**Drosophila melanogaster spas – Spastin**

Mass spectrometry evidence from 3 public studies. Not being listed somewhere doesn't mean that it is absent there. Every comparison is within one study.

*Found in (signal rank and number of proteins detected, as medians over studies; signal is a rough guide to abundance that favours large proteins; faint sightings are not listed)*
* prepupa  rank 1400 of 6900 (1 study)
* larva  rank 1700 of 5000 (1 study)
* testis  rank 3400 of 5700 (1 study)

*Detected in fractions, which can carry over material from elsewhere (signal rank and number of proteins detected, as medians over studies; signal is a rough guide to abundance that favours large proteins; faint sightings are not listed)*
* S2 cells, lipid droplets  rank 1000 of 4100 (1 study)